## Rattus norvegicus Yme1l1 – ATP-dependent zinc metalloprotease YME1L1

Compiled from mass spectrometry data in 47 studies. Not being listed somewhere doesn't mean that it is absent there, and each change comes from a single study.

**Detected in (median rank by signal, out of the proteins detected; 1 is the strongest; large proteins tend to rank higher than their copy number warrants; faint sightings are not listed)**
  R28 cells  rank 780 of 4200 (1 study)
  heart primordium  rank 1200 of 7200 (1 study)
  primitive heart tube  rank 1300 of 7100 (1 study)
  INS-1 832/13 cells  rank 940 of 3200 (1 study)
  INS-1 cells  rank 1300 of 5000 (1 study)
  heart ventricle  rank 950 of 2100 (1 study)
  atrial cardiomyocytes  rank 1400 of 4400 (1 study)
  heart left ventricle  rank 1200 of 3100 (2 studies, 410 to 2000)
  INS-1E cells  rank 1800 of 6300 (2 studies, 1200 to 2400)
  kidney  rank 1800 of 5100 (5 studies, 1400 to 3600)
  cardiomyocytes  rank 1600 of 3500 (4 studies, 840 to 1800)
  spinal cord  rank 2100 of 6200 (3 studies, 760 to 4200)
  astrocytes  rank 1600 of 3700 (1 study)
  lateral septum  rank 1700 of 3800 (1 study)
  cortical neurons  rank 1900 of 4700 (1 study)
  kidney tubules  rank 2200 of 5900 (1 study)
  cultured neuronal cells  rank 2400 of 6300 (1 study)
  NR8383 cells  rank 2500 of 6000 (1 study)
  prostate  rank 2000 of 3900 (1 study)
  liver  rank 2000 of 3500 (7 studies, 1600 to 2600)
  glomerulus  rank 2900 of 6200 (1 study)
  PC12 cells  rank 2200 of 3600 (1 study)
  oligodendrocyte precursor cells  rank 2200 of 3400 (1 study)
  heart  rank 2600 of 4500 (4 studies, 2300 to 2900)
  frontal cortex  rank 3200 of 6700 (1 study)
  bone marrow mesenchymal stromal cells  rank 3500 of 7300 (1 study)
  hippocampus  rank 3900 of 8000 (3 studies, 2700 to 4700)
  submandibular gland  rank 3100 of 4700 (1 study)
  cerebellum molecular layer  rank 3300 of 5100 (1 study)
  cerebellar white matter  rank 3300 of 4900 (1 study)

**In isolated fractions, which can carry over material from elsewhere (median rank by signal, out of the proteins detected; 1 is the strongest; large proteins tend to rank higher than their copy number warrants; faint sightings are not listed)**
  right ventricle, mitochondria  rank 420 of 2500 (1 study)
  INS-1E cells, membranes  rank 1200 of 9300 (1 study)
  INS-1E cells, nucleus  rank 1600 of 9300 (1 study)

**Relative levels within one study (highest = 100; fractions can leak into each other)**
  fractions of INS-1E cells: membranes 100, nucleus 91, whole 41, cytoplasm 2

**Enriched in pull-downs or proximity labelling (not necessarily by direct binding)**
  RFP-Trap pull-downs from neonatal rat ventricular myocytes; PDE2A2-mCherry pull-down vs mCherry alone: quantified only in PDE2A2 bait (n=3)
  RFP-Trap pull-downs from neonatal rat ventricular myocytes; PDE3A1-mCherry pull-down vs mCherry alone: quantified only in PDE3A1 bait (n=3)

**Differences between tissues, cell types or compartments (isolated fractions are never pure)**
  Rattus norvegicus; cardiac fibroblasts vs cardiomyocytes: 1.6× lower (n=3)
  Rattus norvegicus INS-1E cells; cytoplasm vs total lysate: 33× lower (n=3)
  Rattus norvegicus INS-1E cells; membrane fraction vs total lysate: 2× higher (n=3)
  Rattus norvegicus INS-1E cells; nucleus vs total lysate: 2× higher (n=3)